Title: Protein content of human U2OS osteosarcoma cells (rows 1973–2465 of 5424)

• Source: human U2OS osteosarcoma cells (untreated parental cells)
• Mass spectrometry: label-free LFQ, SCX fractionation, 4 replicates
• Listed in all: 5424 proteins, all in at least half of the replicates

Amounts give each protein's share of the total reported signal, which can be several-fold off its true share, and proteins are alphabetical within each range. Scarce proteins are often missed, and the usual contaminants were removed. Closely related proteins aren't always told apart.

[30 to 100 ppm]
Symbol	Name
AAGAB	Alpha- and gamma-adaptin-binding protein p34
AAK1	AP2-associated protein kinase 1
AAMP	Angio-associated migratory cell protein
AAR2	Protein AAR2 homolog
AARSD1	Alanyl-tRNA editing protein Aarsd1
AASDHPPT	L-aminoadipate-semialdehyde dehydrogenase-phosphopantetheinyl transferase
ABI1	Abl interactor 1
ABRAXAS2	BRISC complex subunit Abraxas 2
ACOT9	Acyl-coenzyme A thioesterase 9, mitochondrial
ACTR1B	Beta-centractin
ADD1	Alpha-adducin
ADPRS	ADP-ribosylhydrolase ARH3
AGFG1	Arf-GAP domain and FG repeat-containing protein 1
AK4	Adenylate kinase 4, mitochondrial
AKAP1	A-kinase anchor protein 1, mitochondrial
AKR7A2	Aflatoxin B1 aldehyde reductase member 2
ALDH3A2	Aldehyde dehydrogenase family 3 member A2
ANO10	Anoctamin-10
ARF6	ADP-ribosylation factor 6
ARFGAP2	ADP-ribosylation factor GTPase-activating protein 2
ARHGEF1	Rho guanine nucleotide exchange factor 1
ARHGEF2	Rho guanine nucleotide exchange factor 2
ARL1	ADP-ribosylation factor-like protein 1
ARL6IP5	PRA1 family protein 3
ARPP19	cAMP-regulated phosphoprotein 19
ATG4B	Cysteine protease ATG4B
ATL2	Atlastin-2
ATP6V1H	V-type proton ATPase subunit H
BAZ1A	Bromodomain adjacent to zinc finger domain protein 1A
BIN1	Myc box-dependent-interacting protein 1
BLOC1S2	Biogenesis of lysosome-related organelles complex 1 subunit 2
BOD1L1	Biorientation of chromosomes in cell division protein 1-like 1
BPNT1	3'(2'),5'-bisphosphate nucleotidase 1
BRD4	Bromodomain-containing protein 4
BTAF1	TATA-binding protein-associated factor 172
BUB1B	Mitotic checkpoint serine/threonine-protein kinase BUB1 beta
CAMK2D	Calcium/calmodulin-dependent protein kinase type II subunit delta
CAMK4	Calcium/calmodulin-dependent protein kinase type IV
CAP2	Adenylyl cyclase-associated protein 2
CARHSP1	Calcium-regulated heat-stable protein 1
CBFB	Core-binding factor subunit beta
CCDC9	Coiled-coil domain-containing protein 9
CD2BP2	CD2 antigen cytoplasmic tail-binding protein 2
CD59	CD59 glycoprotein
CDC23	Cell division cycle protein 23 homolog
CDC42EP4	Cdc42 effector protein 4
CDK11B	Cyclin-dependent kinase 11B
CDKN2AIP	CDKN2A-interacting protein
CELF1	CUGBP Elav-like family member 1
CEP131	Centrosomal protein of 131 kDa
CETN2	Centrin-2
CHD1L	Chromodomain-helicase-DNA-binding protein 1-like
CHERP	Calcium homeostasis endoplasmic reticulum protein
CHMP6	Charged multivesicular body protein 6
CHP1	Calcineurin B homologous protein 1
CHTOP	Chromatin target of PRMT1 protein
CIAO2B	Cytosolic iron-sulfur assembly component 2B
CISD1	CDGSH iron-sulfur domain-containing protein 1
CLPB	Mitochondrial disaggregase
CMBL	Carboxymethylenebutenolidase homolog
CNPY3	Protein canopy homolog 3
COASY	Bifunctional coenzyme A synthase
COL12A1	Collagen alpha-1(XII) chain
COL6A1	Collagen alpha-1(VI) chain
COMMD3	COMM domain-containing protein 3
COPG2	Coatomer subunit gamma-2
COPS2	COP9 signalosome complex subunit 2
COPS5	COP9 signalosome complex subunit 5
COPS7A	COP9 signalosome complex subunit 7a
COX7A2L	Cytochrome c oxidase subunit 7A2-like, mitochondrial
CPNE1	Copine-1
CPPED1	Serine/threonine-protein phosphatase CPPED1
CPSF2	Cleavage and polyadenylation specificity factor subunit 2
CRIP2	Cysteine-rich protein 2
CRTAP	Cartilage-associated protein
CSK	Tyrosine-protein kinase CSK
CSRP2	Cysteine and glycine-rich protein 2
CSTB	Cystatin-B
CT45A10/CT45A7/CT45A5/…	Cancer/testis antigen family 45 member A10
CTCF	Transcriptional repressor CTCF
CTSZ	Cathepsin Z
CTTNBP2NL	CTTNBP2 N-terminal-like protein
CWC15	Spliceosome-associated protein CWC15 homolog
CWF19L1	CWF19-like protein 1
DAB2	Disabled homolog 2
DCAF1	DDB1- and CUL4-associated factor 1
DCXR	L-xylulose reductase
DDAH1	N(G),N(G)-dimethylarginine dimethylaminohydrolase 1
DDRGK1	DDRGK domain-containing protein 1
DECR1	2,4-dienoyl-CoA reductase [(3E)-enoyl-CoA-producing], mitochondrial
DFFA	DNA fragmentation factor subunit alpha
DHCR24	Delta(24)-sterol reductase
DHX57	Putative ATP-dependent RNA helicase DHX57
DIABLO	Diablo IAP-binding mitochondrial protein
DNAJA3	DnaJ homolog subfamily A member 3, mitochondrial
DNAJB4	DnaJ homolog subfamily B member 4
DNAJC10	DnaJ homolog subfamily C member 10
DNAJC2	DnaJ homolog subfamily C member 2
DNPEP	Aspartyl aminopeptidase
DNPH1	5-hydroxymethyl-dUMP N-hydrolase
DOHH	Deoxyhypusine hydroxylase
DPH5	Diphthine methyl ester synthase
DPY30	Protein dpy-30 homolog
DRAP1	Dr1-associated corepressor
DUSP3	Dual specificity protein phosphatase 3
EARS2	Nondiscriminating glutamyl-tRNA synthetase EARS2, mitochondrial
ECH1	Delta(3,5)-Delta(2,4)-dienoyl-CoA isomerase, mitochondrial
ECHDC1	Ethylmalonyl-CoA decarboxylase
EIF2B3	Translation initiation factor eIF2B subunit gamma
ELOVL1	Very long chain fatty acid elongase 1
EMC2	ER membrane protein complex subunit 2
EMC4	ER membrane protein complex subunit 4
ENOPH1	Enolase-phosphatase E1
EPHX1	Epoxide hydrolase 1
ESF1	ESF1 homolog
EXOSC6	Exosome complex component MTR3
EXOSC8	Exosome complex component RRP43
FAF2	FAS-associated factor 2
FAHD2A	Oxaloacetate tautomerase FAHD2A, mitochondrial
FAM162A	Protein FAM162A
FAM98A	Protein FAM98A
FANCD2	Fanconi anemia group D2 protein
FBXO30	F-box only protein 30
FGF1	Fibroblast growth factor 1
FKBP15	FK506-binding protein 15
FKBP5	Peptidyl-prolyl cis-trans isomerase FKBP5
FRYL	Protein furry homolog-like
FTH1	Ferritin heavy chain
GABARAPL2	Gamma-aminobutyric acid receptor-associated protein-like 2
GALK1	Galactokinase
GAPVD1	GTPase-activating protein and VPS9 domain-containing protein 1
GAR1	H/ACA ribonucleoprotein complex subunit 1
GATAD2A	Transcriptional repressor p66-alpha
GCLC	Glutamate--cysteine ligase catalytic subunit
GCLM	Glutamate--cysteine ligase regulatory subunit
GET4	Golgi to ER traffic protein 4 homolog
GLMN	Glomulin
GMPPA	Mannose-1-phosphate guanylyltransferase regulatory subunit alpha
GNE	Bifunctional UDP-N-acetylglucosamine 2-epimerase/N-acetylmannosamine kinase
GNL2	Nucleolar GTP-binding protein 2
GNPNAT1	Glucosamine 6-phosphate N-acetyltransferase
GNS	N-acetylglucosamine-6-sulfatase
GOLGA2	Golgin subfamily A member 2
GOLT1B	Vesicle transport protein GOT1B
GPRC5A	Retinoic acid-induced protein 3
GSDME	Gasdermin-E
GSK3B	Glycogen synthase kinase-3 beta
GSS	Glutathione synthetase
GSTZ1	Maleylacetoacetate isomerase
GTF3C4	General transcription factor 3C polypeptide 4
GTF3C5	General transcription factor 3C polypeptide 5
HADH	Hydroxyacyl-coenzyme A dehydrogenase, mitochondrial
HDAC6	Protein deacetylase HDAC6
HEATR6	HEAT repeat-containing protein 6
HERC4	Probable E3 ubiquitin-protein ligase HERC4
HINT2	Adenosine 5'-monophosphoramidase HINT2
HS1BP3	HCLS1-binding protein 3
HSD17B11	Estradiol 17-beta-dehydrogenase 11
HSD17B12	Very-long-chain 3-oxoacyl-CoA reductase
HSF1	Heat shock factor protein 1
HTRA2	Serine protease HTRA2, mitochondrial
IDH3B	Isocitrate dehydrogenase [NAD] subunit beta, mitochondrial
ILKAP	Integrin-linked kinase-associated serine/threonine phosphatase 2C
INPPL1	Phosphatidylinositol 3,4,5-trisphosphate 5-phosphatase 2
IRF2BP2	Interferon regulatory factor 2-binding protein 2
ITGA2	Integrin alpha-2
JMJD6	Bifunctional arginine demethylase and lysyl-hydroxylase JMJD6
JUP	Junction plakoglobin
KAT7	Histone acetyltransferase KAT7
KHDRBS3	KH domain-containing, RNA-binding, signal transduction-associated protein 3
KIF15	Kinesin-like protein KIF15
KIF20A	Kinesin-like protein KIF20A
KIF21A	Kinesin-like protein KIF21A
KIFC1	Kinesin-like protein KIFC1
KNOP1	Lysine-rich nucleolar protein 1
KPNA6	Importin subunit alpha-7
L1CAM	Neural cell adhesion molecule L1
LAMB3	Laminin subunit beta-3
LANCL1	Glutathione S-transferase LANCL1
LARP7	La-related protein 7
LAS1L	Ribosomal biogenesis protein LAS1L
LEMD2	LEM domain-containing protein 2
LGMN	Legumain
LIN7C	Protein lin-7 homolog C
LPP	Lipoma-preferred partner
LRP1	Prolow-density lipoprotein receptor-related protein 1
LRRFIP2	Leucine-rich repeat flightless-interacting protein 2
LSM12	Protein LSM12
LSM8	U6 snRNA-associated Sm-like protein LSm8
LSS	Lanosterol synthase
LTN1	E3 ubiquitin-protein ligase listerin
LZTFL1	Leucine zipper transcription factor-like protein 1
MAGEC1	Melanoma-associated antigen C1
MAGED1	Melanoma-associated antigen D1
MAK16	Protein MAK16 homolog
MAN2C1	Alpha-mannosidase 2C1
MAP2K1	Dual specificity mitogen-activated protein kinase kinase 1
MAP3K20	Mitogen-activated protein kinase kinase kinase 20
MAPK8	Mitogen-activated protein kinase 8
MAVS	Mitochondrial antiviral-signaling protein
MBD3	Methyl-CpG-binding domain protein 3
MBNL1	Muscleblind-like protein 1
MCAM	Cell surface glycoprotein MUC18
MEPCE	7SK snRNA methylphosphate capping enzyme
METAP1	Methionine aminopeptidase 1
METAP2	Methionine aminopeptidase 2
METTL2B	tRNA N(3)-cytidine methyltransferase METTL2B
MFAP1	Microfibrillar-associated protein 1
MLH1	DNA mismatch repair protein Mlh1
MPP2	MAGUK p55 subfamily member 2
MRPL1	Large ribosomal subunit protein uL1m
MRPL15	Large ribosomal subunit protein uL15m
MRPL19	Large ribosomal subunit protein bL19m
MRPL22	Large ribosomal subunit protein uL22m
MRPL24	Large ribosomal subunit protein uL24m
MRPL37	Large ribosomal subunit protein mL37
MRPL40	Large ribosomal subunit protein mL40
MRPL41	Large ribosomal subunit protein mL41
MRPL43	Large ribosomal subunit protein mL43
MRPL44	Large ribosomal subunit protein mL44
MRPL45	Large ribosomal subunit protein mL45
MRPL50	Large ribosomal subunit protein mL50
MRPS17	Small ribosomal subunit protein uS17m
MRPS2	Small ribosomal subunit protein uS2m
MRPS23	Small ribosomal subunit protein mS23
MRPS31	Small ribosomal subunit protein mS31
MRPS5	Small ribosomal subunit protein uS5m
MRPS7	Small ribosomal subunit protein uS7m
MYDGF	Myeloid-derived growth factor
MYL1/MYL3	Myosin light chain 1/3, skeletal muscle isoform
MYO6	Unconventional myosin-VI
MZT2B	Mitotic-spindle organizing protein 2B
NAA25	N-alpha-acetyltransferase 25, NatB auxiliary subunit
NACC1	Nucleus accumbens-associated protein 1
NCK1	SH2/SH3 adapter protein NCK1
NCLN	BOS complex subunit NCLN
NCSTN	Nicastrin
NDUFA12	NADH dehydrogenase [ubiquinone] 1 alpha subcomplex subunit 12
NDUFA5	NADH dehydrogenase [ubiquinone] 1 alpha subcomplex subunit 5
NDUFB10	NADH dehydrogenase [ubiquinone] 1 beta subcomplex subunit 10
NDUFB6	NADH dehydrogenase [ubiquinone] 1 beta subcomplex subunit 6
NDUFS2	NADH dehydrogenase [ubiquinone] iron-sulfur protein 2, mitochondrial
NDUFS4	NADH dehydrogenase [ubiquinone] iron-sulfur protein 4, mitochondrial
NDUFV1	NADH dehydrogenase [ubiquinone] flavoprotein 1, mitochondrial
NECTIN2	Nectin-2
NEDD4	E3 ubiquitin-protein ligase NEDD4
NEDD8	Ubiquitin-like protein NEDD8
NELFCD	Negative elongation factor C/D
NELFE	Negative elongation factor E
NHLRC2	NHL repeat-containing protein 2
NIPSNAP1	Protein NipSnap homolog 1
NIT2	Omega-amidase NIT2
NOL10	Nucleolar protein 10
NOL9	Polynucleotide 5'-hydroxyl-kinase NOL9
NOP14	Nucleolar protein 14
NOP16	Nucleolar protein 16
NR3C1	Glucocorticoid receptor
NT5C2	Cytosolic purine 5'-nucleotidase
NTMT1	N-terminal Xaa-Pro-Lys N-methyltransferase 1
NUCB1	Nucleobindin-1
NUDCD2	NudC domain-containing protein 2
NUDCD3	NudC domain-containing protein 3
NUDT10	Diphosphoinositol polyphosphate phosphohydrolase 3-alpha
NUDT16L1	Tudor-interacting repair regulator protein
NUFIP2	FMR1-interacting protein NUFIP2
NUP153	Nuclear pore complex protein Nup153
NUP160	Nuclear pore complex protein Nup160
NUP210	Nuclear pore membrane glycoprotein 210
NUP37	Nucleoporin Nup37
NUP50	Nuclear pore complex protein Nup50
NUP54	Nucleoporin p54
NXN	Nucleoredoxin
OCIAD2	OCIA domain-containing protein 2
OSBPL9	Oxysterol-binding protein-related protein 9
P3H3	Prolyl 3-hydroxylase 3
P3H4	Endoplasmic reticulum protein SC65
PAAF1	Proteasomal ATPase-associated factor 1
PAK1	Serine/threonine-protein kinase PAK 1
PALS1	Protein PALS1
PARN	Poly(A)-specific ribonuclease PARN
PARP14	Protein mono-ADP-ribosyltransferase PARP14
PARVG	Gamma-parvin
PBRM1	Protein polybromo-1
PC	Pyruvate carboxylase, mitochondrial
PCID2	PCI domain-containing protein 2
PDCD10	Programmed cell death protein 10
PDLIM1	PDZ and LIM domain protein 1
PEF1	Peflin
PGLS	6-phosphogluconolactonase
PGM3	Phosphoacetylglucosamine mutase
PHF5A	PHD finger-like domain-containing protein 5A
PHIP	PH-interacting protein
PHLDB1	Pleckstrin homology-like domain family B member 1
PHLDB2	Pleckstrin homology-like domain family B member 2
PIP4K2A	Phosphatidylinositol 5-phosphate 4-kinase type-2 alpha
PITHD1	PITH domain-containing protein 1
PITRM1	Presequence protease, mitochondrial
PKN2	Serine/threonine-protein kinase N2
PLEK2	Pleckstrin-2
PLK1	Serine/threonine-protein kinase PLK1
PMPCA	Mitochondrial-processing peptidase subunit alpha
PMPCB	Mitochondrial-processing peptidase subunit beta
PNKD	Probable thioesterase PNKD
PNO1	RNA-binding protein PNO1
PNPO	Pyridoxine-5'-phosphate oxidase
POFUT1	GDP-fucose protein O-fucosyltransferase 1
POLA1	DNA polymerase alpha catalytic subunit
POLE4	DNA polymerase epsilon subunit 4
POLR1A	DNA-directed RNA polymerase I subunit RPA1
POP1	Ribonucleases P/MRP protein subunit POP1
PPIE	Peptidyl-prolyl cis-trans isomerase E
PPM1B	Protein phosphatase 1B
PPM1F	Protein phosphatase 1F
PPP1R14C	Protein phosphatase 1 regulatory subunit 14C
PPP1R18	Phostensin
PPP1R2/PPP1R2B	Protein phosphatase inhibitor 2
PPP1R8	Nuclear inhibitor of protein phosphatase 1
PPP4R2	Serine/threonine-protein phosphatase 4 regulatory subunit 2
PPP6R1	Serine/threonine-protein phosphatase 6 regulatory subunit 1
PQBP1	Polyglutamine-binding protein 1
PRKAA1	5'-AMP-activated protein kinase catalytic subunit alpha-1
PRKAG1	5'-AMP-activated protein kinase subunit gamma-1
PRKRA	Interferon-inducible double-stranded RNA-dependent protein kinase activator A
PRRC1	Protein PRRC1
PSME3IP1	PSME3-interacting protein
PSMG1	Proteasome assembly chaperone 1
PTCD3	Small ribosomal subunit protein mS39
PTK2	Focal adhesion kinase 1
PTK7	Inactive tyrosine-protein kinase 7
PURA	Transcriptional activator protein Pur-alpha
PURB	Transcriptional regulator protein Pur-beta
PUS1	Pseudouridylate synthase 1 homolog
PUS7	Pseudouridylate synthase 7 homolog
RAB3B	Ras-related protein Rab-3B
RAB3GAP2	Rab3 GTPase-activating protein non-catalytic subunit
RABGAP1	Rab GTPase-activating protein 1
RAE1	mRNA export factor RAE1
RANBP6	Ran-binding protein 6
RBBP5	Retinoblastoma-binding protein 5
RBBP7	Histone-binding protein RBBP7
RBM34	RNA-binding protein 34
RCL1	RNA 3'-terminal phosphate cyclase-like protein
RCN3	Reticulocalbin-3
REEP5	Receptor expression-enhancing protein 5
RELA	Transcription factor p65
RHEB	GTP-binding protein Rheb
RIOX1	Ribosomal oxygenase 1
RNF114	E3 ubiquitin-protein ligase RNF114
RNF40	E3 ubiquitin-protein ligase BRE1B
RPA3	Replication protein A 14 kDa subunit
RTN1	Reticulon-1
RTN3	Reticulon-3
RUFY1	RUN and FYVE domain-containing protein 1
SACM1L	Phosphatidylinositol-3-phosphatase SAC1
SAMHD1	Deoxynucleoside triphosphate triphosphohydrolase SAMHD1
SCAF11	Protein SCAF11
SCPEP1	Retinoid-inducible serine carboxypeptidase
SCYL1	N-terminal kinase-like protein
SDAD1	Protein SDA1 homolog
SDF4	45 kDa calcium-binding protein
SEC23B	Protein transport protein Sec23B
SEC24D	Protein transport protein Sec24D
SERPINB6	Serpin B6
SETX	Probable helicase senataxin
SIPA1	Signal-induced proliferation-associated protein 1
SIRT1	NAD-dependent protein deacetylase sirtuin-1
SKIC2	Superkiller complex protein 2
SKIC3	Superkiller complex protein 3
SLAIN2	SLAIN motif-containing protein 2
SLC12A2	Solute carrier family 12 member 2
SLC25A10	Mitochondrial dicarboxylate carrier
SLC25A11	Mitochondrial 2-oxoglutarate/malate carrier protein
SLC29A1	Equilibrative nucleoside transporter 1
SLC35A4	SLC35A4 upstream open reading frame protein
SLX9	Ribosome biogenesis protein SLX9 homolog
SMG8	Nonsense-mediated mRNA decay factor SMG8
SMNDC1	Survival of motor neuron-related-splicing factor 30
SMYD5	Protein-lysine N-trimethyltransferase SMYD5
SNAP29	Synaptosomal-associated protein 29
SNRPB/SNRPN	Small nuclear ribonucleoprotein-associated proteins B and B'
SNRPC	U1 small nuclear ribonucleoprotein C
SNRPG/SNRPGP15	Small nuclear ribonucleoprotein G
SNX8	Sorting nexin-8
SPATA20	Spermatogenesis-associated protein 20
SPECC1L	Cytospin-A
SPG21	Maspardin
SPTLC1	Serine palmitoyltransferase 1
SRBD1	S1 RNA-binding domain-containing protein 1
SRP9	Signal recognition particle 9 kDa protein
SRPK1	SRSF protein kinase 1
SRXN1	Sulfiredoxin-1
STAG2	Cohesin subunit SA-2
STAU2	Double-stranded RNA-binding protein Staufen homolog 2
STK38L	Serine/threonine-protein kinase 38-like
STUB1	E3 ubiquitin-protein ligase CHIP
STXBP2	Syntaxin-binding protein 2
SUGP1	SURP and G-patch domain-containing protein 1
SURF6	Surfeit locus protein 6
SYNPO	Synaptopodin
TAF5	Transcription initiation factor TFIID subunit 5
TASOR2	Protein TASOR 2
TBC1D15	TBC1 domain family member 15
TBCC	Tubulin-specific chaperone C
TBL1XR1	F-box-like/WD repeat-containing protein TBL1XR1
TBRG4	FAST kinase domain-containing protein 4
TCP11L1	T-complex protein 11-like protein 1
TEX10	Testis-expressed protein 10
THOC1	THO complex subunit 1
THOC6	THO complex subunit 6
THOC7	THO complex subunit 7
THOP1	Thimet oligopeptidase
TIA1	Cytotoxic granule associated RNA binding protein TIA1
TIMM23/TIMM23B	Mitochondrial import inner membrane translocase subunit Tim23
TIMM9	Mitochondrial import inner membrane translocase subunit Tim9
TM9SF3	Transmembrane 9 superfamily member 3
TMEM109	Voltage-gated monoatomic cation channel TMEM109
TMEM33	Transmembrane protein 33
TNPO3	Transportin-3
TOR1AIP1	Torsin-1A-interacting protein 1
TRA2A	Transformer-2 protein homolog alpha
TRAF2	TNF receptor-associated factor 2
TRIO	Triple functional domain protein
TRIP11	Thyroid receptor-interacting protein 11
TRMT1L	tRNA (guanine(27)-N(2))-dimethyltransferase
TRMT5	tRNA (guanine(37)-N(1))-methyltransferase
TRUB1	Pseudouridylate synthase TRUB1
TSFM	Elongation factor Ts, mitochondrial
TTC4	Tetratricopeptide repeat protein 4
TTN	Titin
TUBB4A	Tubulin beta-4A chain
TUBGCP3	Gamma-tubulin complex component 3
TXNDC9	Thioredoxin domain-containing protein 9
UBE2C	Ubiquitin-conjugating enzyme E2 C
UBE2E3/UBE2E1	Ubiquitin-conjugating enzyme E2 E3
UBFD1	Ubiquitin domain-containing protein UBFD1
UCHL3	Ubiquitin carboxyl-terminal hydrolase isozyme L3
UFL1	E3 UFM1-protein ligase 1
USP24	Ubiquitin carboxyl-terminal hydrolase 24
UTP15	U3 small nucleolar RNA-associated protein 15 homolog
UTP3	Something about silencing protein 10
VAMP7	Vesicle-associated membrane protein 7
VPS13C	Intermembrane lipid transfer protein VPS13C
VRK2	Serine/threonine-protein kinase VRK2
WASF2	Actin-binding protein WASF2
WDR46	WD repeat-containing protein 46
WDR82	WD repeat-containing protein 82
YAP1	Transcriptional coactivator YAP1
YTHDF1	YTH domain-containing family protein 1
YTHDF2	YTH domain-containing family protein 2
ZC3H18	Zinc finger CCCH domain-containing protein 18
ZC3H4	Zinc finger CCCH domain-containing protein 4
ZCCHC8	Zinc finger CCHC domain-containing protein 8
ZMYM3	Zinc finger MYM-type protein 3
ZNF598	E3 ubiquitin-protein ligase ZNF598
ZWINT	Outer kinetochore KNL1 complex subunit ZWINT

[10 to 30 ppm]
Gene	Name
ARVCF	Splicing regulator ARVCF
CASP7	Caspase-7
CCDC88A	Girdin
CLEC16A	Protein CLEC16A
COMMD10	COMM domain-containing protein 10
CRMP1	Dihydropyrimidinase-related protein 1
DHX37	Probable ATP-dependent RNA helicase DHX37
DMAP1	DNA methyltransferase 1-associated protein 1
FAM210A	Protein FAM210A
FHL3	Four and a half LIM domains protein 3
FKBP8	Peptidyl-prolyl cis-trans isomerase FKBP8
FKBP9	Peptidyl-prolyl cis-trans isomerase FKBP9
GATD3	Glutamine amidotransferase-like class 1 domain-containing protein 3, mitochondrial
GNA11	Guanine nucleotide-binding protein subunit alpha-11
GOLGA3	Golgin subfamily A member 3
H1-5	Histone H1.5
HOOK3	Protein Hook homolog 3
ILVBL	2-hydroxyacyl-CoA lyase 2
KRI1	Protein KRI1 homolog
LIMS1	LIM and senescent cell antigen-like-containing domain protein 1
MRPL47	Large ribosomal subunit protein uL29m
NEFL	Neurofilament light polypeptide
NIPBL	Nipped-B-like protein
NSD3	Histone-lysine N-methyltransferase NSD3
PHF6	PHD finger protein 6
POLE	DNA polymerase epsilon catalytic subunit A
POU2F1	POU domain, class 2, transcription factor 1
PPCS	Phosphopantothenate--cysteine ligase
PSMD9	26S proteasome non-ATPase regulatory subunit 9
PYCR3	Pyrroline-5-carboxylate reductase 3
RETREG3	Reticulophagy regulator 3
RIMOC1	RAB7A-interacting MON1-CCZ1 complex subunit 1
SHMT1	Serine hydroxymethyltransferase, cytosolic
SPCS3	Signal peptidase complex subunit 3
SRSF11	Serine/arginine-rich splicing factor 11
THUMPD3	tRNA (guanine(6)-N(2))-methyltransferase THUMP3
TP53RK	EKC/KEOPS complex subunit TP53RK
UBQLN4	Ubiquilin-4